## TRM6 (tRNA (adenine(58)-N(1))-methyltransferase non-catalytic subunit TRM6) in Candida albicans [Q5A6Q4]

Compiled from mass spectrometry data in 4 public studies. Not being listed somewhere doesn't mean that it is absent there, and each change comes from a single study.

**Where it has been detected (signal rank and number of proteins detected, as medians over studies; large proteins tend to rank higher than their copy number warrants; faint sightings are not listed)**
- cultured cells — #1100 of 3600 (3 studies, 930 to 2200)
- bone marrow-derived macrophages (Mus musculus with Candida albicans) — #5500 of 9300 (1 study)

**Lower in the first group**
- Candida albicans SC5314 cells; Lee medium vs YNB minimal medium: 2.4-fold (n=4)